== RPS6KA5, Ribosomal protein S6 kinase alpha-5, Gallus gallus ==

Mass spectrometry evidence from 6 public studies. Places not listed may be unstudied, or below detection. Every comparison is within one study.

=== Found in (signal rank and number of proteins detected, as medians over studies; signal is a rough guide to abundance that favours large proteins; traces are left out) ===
  liver [rank 650 of 5300 (1 study)]
  bursa of Fabricius (Gallus gallus with Reticuloendotheliosis virus) [rank 1700 of 5600 (1 study)]
  brain [rank 2300 of 6300 (1 study)]
  DT40 cells [rank 2500 of 6100 (1 study)]

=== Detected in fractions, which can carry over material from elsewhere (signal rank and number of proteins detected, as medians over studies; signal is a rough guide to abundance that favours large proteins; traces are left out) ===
  DT40 cells, chromatin [rank 1300 of 5700 (1 study)]

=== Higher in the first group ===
  day 15 vs day 1 of chondrogenic culture — chondrogenic micromass cultures from chicken embryonic limb bud chondroprogenitor cells — 3.6x (n=3)
  day 6 vs day 1 of chondrogenic culture — chondrogenic micromass cultures from chicken embryonic limb bud chondroprogenitor cells — 3.4x (n=3)